== anxa1a (Annexin), Danio rerio ==

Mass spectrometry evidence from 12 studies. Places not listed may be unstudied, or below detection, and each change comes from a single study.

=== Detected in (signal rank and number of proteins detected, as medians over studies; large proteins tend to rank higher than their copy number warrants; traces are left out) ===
- PAC2 cells  #66 of 6400 (1 study)
- sperm  #180 of 4700 (1 study)
- eye  #140 of 1700 (2 studies, 100 to 180)
- atrium  #260 of 5300 (1 study)
- ventricle  #370 of 5000 (1 study)
- testis  #190 of 1100 (1 study)
- larval trunk  #460 of 5700 (1 study)
- heart atrium  #220 of 830 (1 study)
- heart  #290 of 1200 (1 study)
- embryo  #760 of 1500 (1 study)
- liver  #1500 of 5200 (1 study)
- endothelial cells  #950 of 2000 (1 study)